# Equus caballus XRCC6 (X-ray repair complementing defective repair in Chinese hamster cells 6)

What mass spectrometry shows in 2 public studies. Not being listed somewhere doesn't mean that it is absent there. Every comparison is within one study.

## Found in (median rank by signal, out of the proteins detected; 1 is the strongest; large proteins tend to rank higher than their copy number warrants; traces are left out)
endometrium: no. 1300 of 2000 (1 study)
right atrium: no. 2500 of 4800 (1 study)
left atrium: no. 2500 of 4500 (1 study)
right ventricle: no. 2700 of 4600 (1 study)
left ventricle: no. 2800 of 4500 (1 study)